Title: Igkvl6 (Ig-like domain-containing protein), Rattus norvegicus

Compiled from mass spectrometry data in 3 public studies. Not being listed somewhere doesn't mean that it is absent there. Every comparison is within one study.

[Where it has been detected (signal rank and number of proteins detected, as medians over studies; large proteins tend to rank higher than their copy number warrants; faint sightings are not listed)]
  urine	#860 of 1900 (1 study)
  liver	#2400 of 4100 (1 study)

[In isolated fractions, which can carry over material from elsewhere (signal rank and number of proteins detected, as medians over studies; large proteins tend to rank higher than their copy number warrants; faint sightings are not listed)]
  liver, microsomes	#630 of 5400 (1 study)